**Saccharomyces cerevisiae HSP26 – Heat shock protein 26**

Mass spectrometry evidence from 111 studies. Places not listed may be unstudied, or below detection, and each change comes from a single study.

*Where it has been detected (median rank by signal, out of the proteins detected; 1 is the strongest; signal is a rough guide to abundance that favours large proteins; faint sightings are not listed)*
• colonies — rank 1 of 2500 (1 study)
• yeast bread (Triticum aestivum with Saccharomyces cerevisiae) — rank 63 of 1400 (1 study)
• cultured cells — rank 250 of 2800 (89 studies, middle half 46 to 510)
• meiotic cells — rank 590 of 2600 (1 study)

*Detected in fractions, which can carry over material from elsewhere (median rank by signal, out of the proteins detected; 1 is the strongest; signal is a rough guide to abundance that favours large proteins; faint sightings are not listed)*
• cultured cells, insoluble fraction — rank 170 of 3200 (2 studies, 100 to 240)
• cultured cells, vacuoles — rank 120 of 1200 (3 studies, 25 to 140)
• cultured cells, mitochondria — rank 390 of 2800 (3 studies, 91 to 580)
• cultured cells, chromatin — rank 1300 of 4600 (1 study)

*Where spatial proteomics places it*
• cytosol — yeast cells

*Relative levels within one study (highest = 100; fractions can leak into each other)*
• fractions of cultured cells: whole 100, crude membranes 26, carbonate-washed membranes 19, ER membranes, Rtn1 immunoisolation 4
• fractions of cultured cells: 100 kDa filter retentate 100, 30 kDa filter retentate 15, 50 kDa filter retentate 12

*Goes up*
• Saccharomyces cerevisiae cells; stationary phase vs logarithmic phase, both in YPD medium: 4.7× (n=2)
• wild-type Saccharomyces cerevisiae cells grown in SCD medium; tunicamycin (4 h) vs untreated: quantified only in WT tunicamycin 4 h (n=4)
• wild-type Saccharomyces cerevisiae cells grown in SCD medium; rpn4 deletion vs wild type, both untreated: quantified only in rpn4 untreated (n=4)
• wild-type Saccharomyces cerevisiae cells grown in SCD medium; tunicamycin (4 h) vs untreated, in rpn4 deletion cells: 8.5× (n=4)
• Saccharomyces cerevisiae cultures (total lysate); 37 °C for 30 min vs 25 °C: 3.1× (n=3)
• Saccharomyces cerevisiae cultures (total lysate); 42 °C for 30 min vs 25 °C: 3.6× (n=3)
• soluble fraction of Saccharomyces cerevisiae cultures; 37 °C for 30 min vs 25 °C: 7.1× (n=6)
• soluble fraction of Saccharomyces cerevisiae cultures; 42 °C for 30 min vs 25 °C: 5.1× (n=6); this study has 3 more such comparisons
• BY4741 yeast cells; NatA knockout vs wild type, both grown on glycerol: 2.1× (n=3)
• Saccharomyces cerevisiae cells in culture, treated with bortezomib; heat stress 37 °C for 30 min vs 25 °C, both with bortezomib: 11× (n=3)
• Saccharomyces cerevisiae cells in culture, treated with bortezomib; heat stress 42 °C for 30 min vs 25 °C, both with bortezomib: 16× (n=3)
• whole-cell extracts of Saccharomyces cerevisiae cells sorted by replicative age; replicatively aged vs young cells, both under caloric restriction: 9.4× (n=3)
• Saccharomyces cerevisiae cells grown in synthetic complete glucose medium; ups1Δ vs wild type: 15× (n=4)
• Saccharomyces cerevisiae cells; 42 °C for 60 min vs 25 °C, wild type: 24× (n=3)
• Saccharomyces cerevisiae cells; 37 °C for 60 min vs 25 °C, wild type: 21× (n=2)
• Saccharomyces cerevisiae anchor-away strain cells; 42 °C for 30 min vs 25 °C, control strain: 6.1× (n=3)
• Saccharomyces cerevisiae anchor-away strain cells; 42 °C for 30 min vs 25 °C, Hsf1-depleted Msn2/4-deleted cells: 2.6× (n=3)
• Saccharomyces cerevisiae BY4741 yeast cells; GC7 vs no GC7, both in spe1 deletion under 6 h nitrogen starvation: 1.7× (n=4)
• BY4741 yeast cells grown in glycerol medium; 4 h at 37 °C vs 25 °C, wild type: 2.9× (n=4)
• Saccharomyces cerevisiae BY4741 cells grown in YPD; 41°C for 4 h vs 25°C, in wild-type: 17× (n=3)
• formaldehyde cross-linked total lysate (low-speed clarified) of Saccharomyces cerevisiae cells expressing Myc-tagged Tpk3; heat stress (39 C) vs unstressed: quantified only in heat stress (n=3)
• Saccharomyces cerevisiae BY4741 cells; 2 h glycerol at 37°C vs glucose, wild type: 3.7× (n=4)
• whole-cell homogenate of Saccharomyces cerevisiae (strain SSY122) cells grown in SCD medium; 8 mM DTT (2 h) vs untreated: 16× (n=3)
• whole-cell homogenate of Saccharomyces cerevisiae (strain SSY122) cells grown in SCD medium; 2 ug/ml tunicamycin (3 h) vs untreated: 22× (n=3)
• Saccharomyces cerevisiae cells; ethanol vs glucose as carbon source, wild type: 110× (n=4)
• haploid Saccharomyces cerevisiae cells grown in SCD medium; prior heat shock vs no heat shock, 1 h glucose starvation: 29× (n=4)
• haploid Saccharomyces cerevisiae cells grown in SCD medium; prior heat shock vs no heat shock, 20 h glucose starvation: 14× (n=4)
• haploid Saccharomyces cerevisiae cells grown in SCD medium; prior heat shock vs no heat shock, 1 h glucose starvation with antimycin A: 38× (n=4)
• haploid Saccharomyces cerevisiae cells grown in SCD medium; prior heat shock vs no heat shock, 20 h glucose starvation with antimycin A: 38× (n=4)
• mitochondria isolated from Saccharomyces cerevisiae YPH499 cells; Sam37 S194E,S199E,T201E phosphomimetic mutant vs wild type, both at 37 °C: 1.7× (n=4)
• mitochondria isolated from Saccharomyces cerevisiae YPH499 cells; 37 °C vs 23 °C in wild type: 3.8× (n=4)

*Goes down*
• Saccharomyces cerevisiae P1 strain colonies grown 4 days on GMA medium; whi2 deletion vs wild type: 1.5× (n=3)
• Saccharomyces cerevisiae P1 strain colonies grown 4 days on GMA medium; psr1 psr2 double deletion vs wild type: 1.8× (n=3)
• Saccharomyces cerevisiae chemostat cultures at dilution rate 0.2 per hour; nitrogen limitation (C/N 30) vs carbon limitation: 5.1× (n=2)
• Saccharomyces cerevisiae chemostat cultures at dilution rate 0.2 per hour; nitrogen limitation (C/N 50) vs carbon limitation: 5.6× (n=2)
• Saccharomyces cerevisiae chemostat cultures at dilution rate 0.2 per hour; nitrogen limitation (C/N 115) vs carbon limitation: 4.6× (n=2)
• glucose-limited chemostat cultures of Saccharomyces cerevisiae CEN.PK113-7D; two-compartment scale-down system with glucose gradients vs single well-mixed chemostat: 4.9× (n=18)
• Saccharomyces cerevisiae cells; Hsf1 depletion with Msn2/Msn4 deletion vs wild type, at 37 °C for 60 min: 20× (n=3)
• Saccharomyces cerevisiae cells; Hsf1 depletion with Msn2/Msn4 deletion vs wild type, at 42 °C for 60 min: 86× (n=3)
• Saccharomyces cerevisiae anchor-away strain cells; Hsf1 depletion with Msn2/Msn4 deletion vs control strain, at 25 °C: 3× (n=3)
• Saccharomyces cerevisiae anchor-away strain cells; Hsf1 depletion with Msn2/Msn4 deletion vs control strain, at 37 °C for 30 min: 5.1× (n=3)
• Saccharomyces cerevisiae anchor-away strain cells; Hsf1 depletion with Msn2/Msn4 deletion vs control strain, at 42 °C for 30 min: 7.2× (n=3)
• Saccharomyces cerevisiae cells; 2 h recovery vs YPE growth, wild type: 2.1× (n=3)
• diploid SK1 budding yeast cells; ndt80 deletion vs wild type, both at 10 h in sporulation medium: 1.8× (n=3)
• Saccharomyces cerevisiae BY4741 yeast cells; GC7 vs no GC7, both in wild type under 6 h nitrogen starvation: 1.7× (n=4)
• Saccharomyces cerevisiae BY4741 yeast cells; spe1 deletion vs wild type, both under 6 h nitrogen starvation: 5.7× (n=4)
• Saccharomyces cerevisiae W303-derived yeast cells; pho81 deletion vs wild type, both under phosphate starvation: 1.6× (n=3)
• Saccharomyces cerevisiae W303-derived yeast cells; atg13 deletion vs wild type, both under nitrogen starvation: 4× (n=3)
• Saccharomyces cerevisiae W303-derived yeast cells; atg13 pho81 double deletion vs wild type, both under nitrogen starvation: 3.9× (n=3)
• clarified lysate of Saccharomyces cerevisiae BY4742 cells from log-phase culture; desiccated and rehydrated soluble fraction vs total lysate: 1.5× (n=3)
• haploid Saccharomyces cerevisiae cells grown in SCD medium; glucose starvation in SC medium for 1 h vs exponential growth in glucose medium: 2.9× (n=4)
• haploid Saccharomyces cerevisiae cells grown in SCD medium; antimycin A vs no antimycin A, 20 h glucose starvation: 3.4× (n=4)
• Saccharomyces cerevisiae cells; strain YSy764 vs wild-type BY4741, both in SC medium: 2.4× (n=3)

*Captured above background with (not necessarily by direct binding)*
• anti-HA pull-downs from Saccharomyces cerevisiae cell lysates; HA-PUB1 WT pull-down vs background control pull-down: 11× (n=5)
• anti-HA pull-downs from Saccharomyces cerevisiae cell lysates; HA-PUB1 mutant N pull-down vs background control pull-down: 3× (n=5)
• immunoprecipitates from Saccharomyces cerevisiae cells; Hsf1 pull-down vs negative control, both after heat shock: 3.7× (n=3)
• anti-GFP pull-downs from Saccharomyces cerevisiae rho0 cells lacking mitochondrial DNA grown in galactose medium; Hsp78-GFP pull-down vs control pull-down, both in rho0 cells: 4.3× (n=4)

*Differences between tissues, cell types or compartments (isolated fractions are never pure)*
• Saccharomyces cerevisiae cells expressing Elo3 bait grown in SCD complete medium; Elo3-isolated ER membranes vs whole cell lysate: 5.4× lower (n=3)
• Saccharomyces cerevisiae cells expressing Rtn1 bait grown in SCD complete medium; Rtn1-isolated ER membranes vs whole cell lysate: 4× lower (n=3)

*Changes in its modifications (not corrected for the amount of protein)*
• S115 phosphorylation (P15992): Saccharomyces cerevisiae cells grown in SD medium; 8 days of starvation vs exponential growth, both untreated: quantified only in day 8 untreated (n=3)
• S144 phosphorylation (P15992): Saccharomyces cerevisiae cells grown in SD medium; 8 days of starvation vs exponential growth, both untreated: quantified only in day 8 untreated (n=3)
• S2 phosphorylation (P15992): Saccharomyces cerevisiae cells grown in synthetic dextrose complete medium; rapamycin for 1 h vs untreated, in npr1 deletion cells: 1.9× lower (n=3)
• S208 phosphorylation (P15992): Saccharomyces cerevisiae cells grown in synthetic dextrose complete medium; rapamycin for 1 h vs untreated, in npr1 deletion cells: 1.7× lower (n=3)
• S208 phosphorylation (P15992): Saccharomyces cerevisiae cells grown in SD medium; 8 days of starvation vs exponential growth, both untreated: 380× higher (n=3)
• S208 phosphorylation (P15992): Saccharomyces cerevisiae cells grown in SD medium; heat shock vs exponential growth, both untreated: 27× higher (n=3)
• S208 phosphorylation (P15992): Saccharomyces cerevisiae wild-type cells grown in synthetic dextrose complete medium; nitrogen starvation vs exponential growth, wild type: 1.8× higher (n=6)
• S208 phosphorylation (P15992): Saccharomyces cerevisiae BY4741 cells; starvation vs exponential growth: 4.4× higher (n=2)
• S211 phosphorylation (P15992): Saccharomyces cerevisiae cells grown in SD medium; 8 days of starvation vs exponential growth, both untreated: 270× higher (n=3)
• S211 phosphorylation (P15992): Saccharomyces cerevisiae cells grown in SD medium; heat shock vs exponential growth, both untreated: 22× higher (n=3)
• S211 phosphorylation (P15992): Saccharomyces cerevisiae BY4741 cells; starvation vs exponential growth: 7.6× higher (n=2)
• S47 phosphorylation (P15992): Saccharomyces cerevisiae cells grown in synthetic dextrose complete medium; rapamycin for 1 h vs untreated, in npr1 deletion cells: 1.5× lower (n=3)
• S47 phosphorylation (P15992): Saccharomyces cerevisiae cells grown in SD medium; 8 days of starvation vs exponential growth, both untreated: quantified only in day 8 untreated (n=3)
• T139 phosphorylation (P15992): Saccharomyces cerevisiae cells grown in SD medium; 8 days of starvation vs exponential growth, both untreated: quantified only in day 8 untreated (n=3)
• T42 phosphorylation (P15992): Saccharomyces cerevisiae cells grown in synthetic dextrose complete medium; rim15 deletion vs wild type, both treated with rapamycin for 1 h: 8.6× lower (n=3)
• T42 phosphorylation (P15992): Saccharomyces cerevisiae cells grown in SD medium; 8 days of starvation vs exponential growth, both untreated: 130× higher (n=3)
• T48 phosphorylation (P15992): Saccharomyces cerevisiae cells grown in SD medium; 8 days of starvation vs exponential growth, both untreated: quantified only in day 8 untreated (n=3)
• T48 phosphorylation (P15992): Saccharomyces cerevisiae wild-type cells grown in synthetic dextrose complete medium; nitrogen starvation vs exponential growth, wild type: 1.7× higher (n=6)